Clostridioides difficile Ribose-5-phosphate isomerase B1 (Phosphoriboisomerase B) (rpiB1) [Q185J3]

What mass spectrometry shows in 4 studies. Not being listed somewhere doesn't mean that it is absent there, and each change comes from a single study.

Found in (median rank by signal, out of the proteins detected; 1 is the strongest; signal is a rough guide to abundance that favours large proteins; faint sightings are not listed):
- cultured cells: #560 of 1600 (3 studies, 220 to 940)
- cultured cells (Clostridioides difficile with Agathobacter rectalis): #700 of 1700 (1 study)

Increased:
- Clostridioides difficile ATCC 9689 cells grown in RCM medium in a transwell bottom chamber | co-culture with Bifidobacterium longum (separated by transwell membrane, 10 h) vs monoculture | 1.6x (n=4)